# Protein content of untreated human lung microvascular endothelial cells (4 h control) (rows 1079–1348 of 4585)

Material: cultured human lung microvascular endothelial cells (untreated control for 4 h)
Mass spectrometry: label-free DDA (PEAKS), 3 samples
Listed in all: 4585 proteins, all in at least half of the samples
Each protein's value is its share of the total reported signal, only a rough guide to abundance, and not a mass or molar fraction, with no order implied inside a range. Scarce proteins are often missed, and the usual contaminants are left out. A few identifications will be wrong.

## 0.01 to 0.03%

| Gene | Accession | Description |
| --- | --- | --- |
| ACAD10 | Q6JQN1 | Acyl-CoA dehydrogenase family member 10 |
| ADAR | A0A7P0Z4F9 | Double-stranded RNA-specific adenosine deaminase |
| ADD1 | E7ENY0 | Alpha-adducin |
| AIMP2 | Q13155 | Aminoacyl tRNA synthase complex-interacting multifunctional protein 2 |
| ALDH7A1 | P49419 | Alpha-aminoadipic semialdehyde dehydrogenase |
| ALDOC | P09972 | Fructose-bisphosphate aldolase C |
| ALYREF | E9PB61 | THO complex subunit 4 |
| ANGPTL4 | Q9BY76 | Angiopoietin-related protein 4 |
| ANKS1A | A0A3B3ISP1 | Ankyrin repeat and SAM domain-containing protein 1A |
| AP1B1 | Q10567 | AP-1 complex subunit beta-1 |
| AP2A2 | O94973 | AP-2 complex subunit alpha-2 |
| AP3M1 | Q9Y2T2 | AP-3 complex subunit mu-1 |
| API5 | Q9BZZ5 | Apoptosis inhibitor 5 |
| APMAP | Q9HDC9 | Adipocyte plasma membrane-associated protein |
| ARF5 | P84085 | ADP-ribosylation factor 5 |
| ARHGEF10 | O15013 | Rho guanine nucleotide exchange factor 10 |
| ASPH | Q12797 | Aspartyl/asparaginyl beta-hydroxylase |
| ATXN10 | Q9UBB4 | Ataxin-10 |
| ATXN2L | Q8WWM7 | Ataxin-2-like protein |
| BCL2L13 | Q9BXK5 | Bcl-2-like protein 13 |
| BID | P55957 | BH3-interacting domain death agonist |
| BIN1 | O00499 | Myc box-dependent-interacting protein 1 |
| BPNT1 | O95861 | 3'(2'),5'-bisphosphate nucleotidase 1 |
| BSG | A0A7P0TA85 | Basigin |
| BST1 | Q10588 | ADP-ribosyl cyclase/cyclic ADP-ribose hydrolase 2 |
| BTF3L4 | Q96K17 | Transcription factor BTF3 homolog 4 |
| BUB3 | O43684 | Mitotic checkpoint protein BUB3 |
| CCAR2 | Q8N163 | Cell cycle and apoptosis regulator protein 2 |
| CD109 | Q6YHK3 | CD109 antigen |
| CD81 | H0YDL9 | Tetraspanin |
| CD93 | Q9NPY3 | Complement component C1q receptor |
| CHCHD3 | Q9NX63 | MICOS complex subunit MIC19 |
| CNRIP1 | Q96F85 | CB1 cannabinoid receptor-interacting protein 1 |
| COPS6 | Q7L5N1 | COP9 signalosome complex subunit 6 |
| COPS8 | E9PGT6 | COP9 signalosome complex subunit 8 |
| COX5B | P10606 | Cytochrome c oxidase subunit 5B, mitochondrial |
| CPNE1 | B0QZ18 | Copine-1 |
| CPOX | P36551 | Oxygen-dependent coproporphyrinogen-III oxidase, mitochondrial |
| CRKL | P46109 | Crk-like protein |
| CTSA | X6R8A1 | Carboxypeptidase |
| DDAH1 | O94760 | N(G),N(G)-dimethylarginine dimethylaminohydrolase 1 |
| DDT | P30046 | D-dopachrome decarboxylase |
| DDX39A | O00148 | ATP-dependent RNA helicase DDX39A |
| DGKA | P23743 | Diacylglycerol kinase alpha |
| DHX15 | O43143 | ATP-dependent RNA helicase DHX15 |
| DLAT | P10515 | Dihydrolipoyllysine-residue acetyltransferase component of pyruvate dehydrogenase complex, mitochondrial |
| DNAJA2 | O60884 | DnaJ homolog subfamily A member 2 |
| DNM2 | P50570 | Dynamin-2 |
| DRG1 | Q9Y295 | Developmentally-regulated GTP-binding protein 1 |
| DST | A0A7P0T890 | Dystonin |
| DTD1 | Q8TEA8 | D-aminoacyl-tRNA deacylase 1 |
| DUSP3 | P51452 | Dual specificity protein phosphatase 3 |
| DYNLT1 | P63172 | Dynein light chain Tctex-type 1 |
| EDF1 | O60869 | Endothelial differentiation-related factor 1 |
| EIF2B2 | P49770 | Translation initiation factor eIF2B subunit beta |
| EIF2S2 | P20042 | Eukaryotic translation initiation factor 2 subunit 2 |
| EIF3J | O75822 | Eukaryotic translation initiation factor 3 subunit J |
| EIF3K | Q9UBQ5 | Eukaryotic translation initiation factor 3 subunit K |
| EIF3L | B0QY89 | Eukaryotic translation initiation factor 3 subunit L |
| EIF4G2 | D3DQV9 | Eukaryotic translation initiation factor 4 gamma 2 |
| EIF6 | P56537 | Eukaryotic translation initiation factor 6 |
| ELOA | Q14241 | Elongin-A |
| ERH | P84090 | Enhancer of rudimentary homolog |
| ETF1 | P62495 | Eukaryotic peptide chain release factor subunit 1 |
| EXOC1 | Q9NV70 | Exocyst complex component 1 |
| FAHD1 | Q6P587 | Oxaloacetate tautomerase FAHD1, mitochondrial |
| FAM3C | Q92520 | Protein FAM3C |
| FEN1 | P39748 | Flap endonuclease 1 |
| FKBP15 | Q5T1M5 | FK506-binding protein 15 |
| FTO | A0A1B0GVH5 | Alpha-ketoglutarate-dependent dioxygenase FTO |
| FYCO1 | Q9BQS8 | FYVE and coiled-coil domain-containing protein 1 |
| GAA | P10253 | Lysosomal alpha-glucosidase |
| GAR1 | Q9NY12 | H/ACA ribonucleoprotein complex subunit 1 |
| GCLM | P48507 | Glutamate--cysteine ligase regulatory subunit |
| GDI1 | P31150 | Rab GDP dissociation inhibitor alpha |
| GFPT1 | Q06210 | Glutamine--fructose-6-phosphate aminotransferase [isomerizing] 1 |
| GGCT | O75223 | Gamma-glutamylcyclotransferase |
| GIMAP1-GIMAP5 | A0A087WTJ2 | GIMAP1-GIMAP5 readthrough |
| GLG1 | Q92896 | Golgi apparatus protein 1 |
| GNAI3 | P08754 | Guanine nucleotide-binding protein G(i) subunit alpha-3 |
| GNPDA1 | P46926 | Glucosamine-6-phosphate deaminase 1 |
| GOLIM4 | O00461 | Golgi integral membrane protein 4 |
| GON7 | Q9BXV9 | EKC/KEOPS complex subunit GON7 |
| GRB2 | P62993 | Growth factor receptor-bound protein 2 |
| H6PD | O95479 | GDH/6PGL endoplasmic bifunctional protein |
| HADHB | P55084 | Trifunctional enzyme subunit beta, mitochondrial |
| HDGF | P51858 | Hepatoma-derived growth factor |
| HDGFL2 | Q7Z4V5 | Hepatoma-derived growth factor-related protein 2 |
| HHIP | Q96QV1 | Hedgehog-interacting protein |
| HMGB3 | O15347 | High mobility group protein B3 |
| HMOX2 | A0A087WT44 | Heme oxygenase (biliverdin-producing) |
| HNRNPH3 | P31942 | Heterogeneous nuclear ribonucleoprotein H3 |
| HNRNPUL1 | Q9BUJ2 | Heterogeneous nuclear ribonucleoprotein U-like protein 1 |
| ICAM1 | P05362 | Intercellular adhesion molecule 1 |
| IFI35 | P80217 | Interferon-induced 35 kDa protein |
| IFITM3 | E9PS44 | Interferon-induced transmembrane protein 3 |
| IGF2R | P11717 | Cation-independent mannose-6-phosphate receptor |
| ILVBL | A1L0T0 | 2-hydroxyacyl-CoA lyase 2 |
| INF2 | Q27J81 | Inverted formin-2 |
| ITGB5 | P18084 | Integrin beta-5 |
| KLHL4 | Q9C0H6 | Kelch-like protein 4 |
| LACTB2 | Q53H82 | Endoribonuclease LACTB2 |
| LAMTOR1 | Q6IAA8 | Ragulator complex protein LAMTOR1 |
| LIG1 | P18858 | DNA ligase 1 |
| LRRC47 | Q8N1G4 | Leucine-rich repeat-containing protein 47 |
| MAGED2 | Q9UNF1 | Melanoma-associated antigen D2 |
| MAPK1 | P28482 | Mitogen-activated protein kinase 1 |
| MCM5 | P33992 | DNA replication licensing factor MCM5 |
| MCM6 | Q14566 | DNA replication licensing factor MCM6 |
| MESD | Q14696 | LRP chaperone MESD |
| MFN1 | Q8IWA4 | Mitofusin-1 |
| MLKL | Q8NB16 | Mixed lineage kinase domain-like protein |
| MMRN2 | Q9H8L6 | Multimerin-2 |
| MOB1B | Q7L9L4 | MOB kinase activator 1B |
| MRPS26 | Q9BYN8 | Small ribosomal subunit protein mS26 |
| MTA2 | O94776 | Metastasis-associated protein MTA2 |
| MYBBP1A | Q9BQG0 | Myb-binding protein 1A |
| MYG1 | Q9HB07 | MYG1 exonuclease |
| MYO18A | A0A0D9SFK2 | Unconventional myosin-XVIIIa |
| NAT1 | F5H5R8 | Arylamine N-acetyltransferase |
| NAV1 | Q8NEY1 | Neuron navigator 1 |
| NBAS | A2RRP1 | NBAS subunit of NRZ tethering complex |
| NCBP1 | Q09161 | Nuclear cap-binding protein subunit 1 |
| NCKAP1 | Q9Y2A7 | Nck-associated protein 1 |
| NCSTN | Q92542 | Nicastrin |
| NDRG1 | Q92597 | Protein NDRG1 |
| NDUFAB1 | O14561 | Acyl carrier protein, mitochondrial |
| NDUFS4 | O43181 | NADH dehydrogenase [ubiquinone] iron-sulfur protein 4, mitochondrial |
| NDUFV1 | G3V0I5 | NADH dehydrogenase [ubiquinone] flavoprotein 1, mitochondrial |
| NEDD4 | P46934 | E3 ubiquitin-protein ligase NEDD4 |
| NEK7 | Q8TDX7 | Serine/threonine-protein kinase Nek7 |
| NHERF2 | Q15599 | Na(+)/H(+) exchange regulatory cofactor NHE-RF2 |
| NOS3 | P29474 | Nitric oxide synthase 3 |
| NPLOC4 | Q8TAT6 | Nuclear protein localization protein 4 homolog |
| NRAS | P01111 | GTPase NRas |
| NRBP1 | Q9UHY1 | Nuclear receptor-binding protein |
| NRP2 | O60462 | Neuropilin-2 |
| NSUN2 | Q08J23 | RNA cytosine C(5)-methyltransferase NSUN2 |
| NUDT5 | Q9UKK9 | ADP-sugar pyrophosphatase |
| NUP98 | P52948 | Nuclear pore complex protein Nup98-Nup96 |
| OAT | P04181 | Ornithine aminotransferase, mitochondrial |
| OSTF1 | Q92882 | Osteoclast-stimulating factor 1 |
| P3H1 | Q32P28 | Prolyl 3-hydroxylase 1 |
| PACSIN2 | Q9UNF0 | Protein kinase C and casein kinase substrate in neurons protein 2 |
| PAPSS2 | O95340 | Bifunctional 3'-phosphoadenosine 5'-phosphosulfate synthase 2 |
| PARP14 | Q460N5 | Protein mono-ADP-ribosyltransferase PARP14 |
| PFKM | A0A2R8Y891 | ATP-dependent 6-phosphofructokinase |
| PGM3 | O95394 | Phosphoacetylglucosamine mutase |
| PGRMC1 | O00264 | Membrane-associated progesterone receptor component 1 |
| PHF5A | Q7RTV0 | PHD finger-like domain-containing protein 5A |
| PI4K2A | Q9BTU6 | Phosphatidylinositol 4-kinase type 2-alpha |
| PICALM | Q13492 | Phosphatidylinositol-binding clathrin assembly protein |
| PITRM1 | Q5JRX3 | Presequence protease, mitochondrial |
| PLAA | Q9Y263 | Phospholipase A-2-activating protein |
| PLOD3 | O60568 | Multifunctional procollagen lysine hydroxylase and glycosyltransferase LH3 |
| POGLUT3 | Q7Z4H8 | Protein O-glucosyltransferase 3 |
| POLR2C | P19387 | DNA-directed RNA polymerase II subunit RPB3 |
| PON2 | A0A0J9YXF2 | Paraoxonase |
| PPFIBP1 | Q86W92 | Liprin-beta-1 |
| PPIL4 | Q8WUA2 | Peptidyl-prolyl cis-trans isomerase-like 4 |
| PPP2R5D | E9PFR3 | Serine/threonine-protein phosphatase 2A 56 kDa regulatory subunit |
| PPP5C | H0YDU8 | Serine/threonine-protein phosphatase |
| PRKAR2A | P13861 | cAMP-dependent protein kinase type II-alpha regulatory subunit |
| PRKAR2B | P31323 | cAMP-dependent protein kinase type II-beta regulatory subunit |
| PRKRA | O75569 | Interferon-inducible double-stranded RNA-dependent protein kinase activator A |
| PRMT5 | O14744 | Protein arginine N-methyltransferase 5 |
| PRP4K | Q13523 | Serine/threonine-protein kinase PRP4 homolog |
| PRPS1 | P60891 | Ribose-phosphate pyrophosphokinase 1 |
| PSMB7 | Q99436 | Proteasome subunit beta type-7 |
| PSMD1 | Q99460 | 26S proteasome non-ATPase regulatory subunit 1 |
| PSMD9 | O00233 | 26S proteasome non-ATPase regulatory subunit 9 |
| PYGL | P06737 | Glycogen phosphorylase, liver form |
| QARS1 | P47897 | Glutamine--tRNA ligase |
| RAB13 | P51153 | Ras-related protein Rab-13 |
| RAB1B | Q9H0U4 | Ras-related protein Rab-1B |
| RAB21 | Q9UL25 | Ras-related protein Rab-21 |
| RAB32 | Q13637 | Ras-related protein Rab-32 |
| RAB35 | Q15286 | Ras-related protein Rab-35 |
| RAB3GAP2 | Q9H2M9 | Rab3 GTPase-activating protein non-catalytic subunit |
| RAB5A | P20339 | Ras-related protein Rab-5A |
| RABL3 | Q5HYI8 | Rab-like protein 3 |
| RAD23B | P54727 | UV excision repair protein RAD23 homolog B |
| RANBP6 | O60518 | Ran-binding protein 6 |
| RASAL3 | Q86YV0 | RAS protein activator like-3 |
| RFTN1 | Q14699 | Raftlin |
| RHEB | Q15382 | GTP-binding protein Rheb |
| RHOC | P08134 | Rho-related GTP-binding protein RhoC |
| RHOG | P84095 | Rho-related GTP-binding protein RhoG |
| RNF213 | A0A0A0MTR7 | E3 ubiquitin-protein ligase RNF213 |
| RNPEP | Q9H4A4 | Aminopeptidase B |
| RPRD1B | Q9NQG5 | Regulation of nuclear pre-mRNA domain-containing protein 1B |
| RPS29 | P62273 | Small ribosomal subunit protein uS14 |
| RRM1 | P23921 | Ribonucleoside-diphosphate reductase large subunit |
| RSL1D1 | O76021 | Ribosomal L1 domain-containing protein 1 |
| SARNP | P82979 | SAP domain-containing ribonucleoprotein |
| SART3 | Q15020 | Spliceosome associated factor 3, U4/U6 recycling protein |
| SCRN2 | J3QL71 | Secernin-2 |
| SEC14L2 | O76054 | SEC14-like protein 2 |
| SELENOF | O60613 | Selenoprotein F |
| SERPINB1 | P30740 | Leukocyte elastase inhibitor |
| SETD3 | Q86TU7 | Actin-histidine N-methyltransferase |
| SF3B5 | Q9BWJ5 | Splicing factor 3B subunit 5 |
| SGTA | A0A7I2V5Z3 | Small glutamine-rich tetratricopeptide repeat-containing protein alpha |
| SH3GL1 | Q99961 | Endophilin-A2 |
| SH3PXD2B | A1X283 | SH3 and PX domain-containing protein 2B |
| SHANK3 | A0A0U1RR93 | SH3 and multiple ankyrin repeat domains protein 3 |
| SHROOM4 | Q9ULL8 | Protein Shroom4 |
| SKIC8 | Q9GZS3 | Superkiller complex protein 8 |
| SLC25A1 | P53007 | Tricarboxylate transport protein, mitochondrial |
| SLC29A1 | Q99808 | Equilibrative nucleoside transporter 1 |
| SLTM | Q9NWH9 | SAFB-like transcription modulator |
| SMN1 | Q16637 | Survival motor neuron protein |
| SNRNP70 | P08621 | U1 small nuclear ribonucleoprotein 70 kDa |
| SNRPA1 | P09661 | U2 small nuclear ribonucleoprotein A' |
| SNX1 | Q13596 | Sorting nexin-1 |
| SNX3 | O60493 | Sorting nexin-3 |
| SPCS2 | A0A087WUC6 | Signal peptidase complex subunit 2 |
| SRPRA | P08240 | Signal recognition particle receptor subunit alpha |
| SRRM1 | Q8IYB3 | Serine/arginine repetitive matrix protein 1 |
| SRSF7 | Q16629 | Serine/arginine-rich splicing factor 7 |
| SRSF9 | Q13242 | Serine/arginine-rich splicing factor 9 |
| SSBP1 | Q04837 | Single-stranded DNA-binding protein, mitochondrial |
| STX12 | Q86Y82 | Syntaxin-12 |
| STX18 | D6RF48 | Syntaxin-18 |
| STX4 | Q12846 | Syntaxin-4 |
| SUMO2 | P61956 | Small ubiquitin-related modifier 2 |
| SYPL1 | Q16563 | Synaptophysin-like protein 1 |
| TBC1D2 | Q9BYX2 | TBC1 domain family member 2A |
| TBCA | O75347 | Tubulin-specific chaperone A |
| TECR | Q9NZ01 | Very-long-chain enoyl-CoA reductase |
| THOP1 | P52888 | Thimet oligopeptidase |
| THRAP3 | Q9Y2W1 | Thyroid hormone receptor-associated protein 3 |
| TIPRL | O75663 | TIP41-like protein |
| TLN2 | Q9Y4G6 | Talin-2 |
| TMCO1 | Q9UM00 | Calcium load-activated calcium channel |
| TMED9 | Q9BVK6 | Transmembrane emp24 domain-containing protein 9 |
| TOMM70 | O94826 | Mitochondrial import receptor subunit TOM70 |
| TP53I3 | Q53FA7 | Quinone oxidoreductase PIG3 |
| TRAM1 | Q15629 | Translocating chain-associated membrane protein 1 |
| TRAP1 | Q12931 | Heat shock protein 75 kDa, mitochondrial |
| TRIM25 | Q14258 | E3 ubiquitin/ISG15 ligase TRIM25 |
| TRIOBP | Q9H2D6 | TRIO and F-actin-binding protein |
| TRIP11 | Q15643 | Thyroid receptor-interacting protein 11 |
| TST | Q16762 | Thiosulfate sulfurtransferase |
| TTLL12 | Q14166 | Tubulin--tyrosine ligase-like protein 12 |
| TWF1 | Q12792 | Twinfilin-1 |
| TXNDC17 | Q9BRA2 | Thioredoxin domain-containing protein 17 |
| UBA2 | Q9UBT2 | SUMO-activating enzyme subunit 2 |
| UBA3 | Q8TBC4 | NEDD8-activating enzyme E1 catalytic subunit |
| UBE2M | P61081 | NEDD8-conjugating enzyme Ubc12 |
| UBTF | P17480 | Nucleolar transcription factor 1 |
| UBXN1 | Q04323 | UBX domain-containing protein 1 |
| UCHL1 | P09936 | Ubiquitin carboxyl-terminal hydrolase isozyme L1 |
| UFD1 | Q92890 | Ubiquitin recognition factor in ER-associated degradation protein 1 |
| UFL1 | O94874 | E3 UFM1-protein ligase 1 |
| UROD | P06132 | Uroporphyrinogen decarboxylase |
| USE1 | Q9NZ43 | Vesicle transport protein USE1 |
| USP10 | Q14694 | Ubiquitin carboxyl-terminal hydrolase 10 |
| USP8 | P40818 | Ubiquitin carboxyl-terminal hydrolase 8 |
| VAPB | O95292 | Vesicle-associated membrane protein-associated protein B/C |
| VPS18 | Q9P253 | Vacuolar protein sorting-associated protein 18 homolog |
| VPS4B | O75351 | Vacuolar protein sorting-associated protein 4B |
| WASHC4 | A0A087X256 | WASH complex subunit 4 |
| WASHC5 | Q12768 | WASH complex subunit 5 |
| WDFY1 | Q8IWB7 | WD repeat and FYVE domain-containing protein 1 |
| WDR33 | Q9C0J8 | pre-mRNA 3' end processing protein WDR33 |
| XPO7 | Q9UIA9 | Exportin-7 |
| YARS1 | P54577 | Tyrosine--tRNA ligase, cytoplasmic |
| YARS2 | Q9Y2Z4 | Tyrosine--tRNA ligase, mitochondrial |
| ZC3H7B | Q9UGR2 | Zinc finger CCCH domain-containing protein 7B |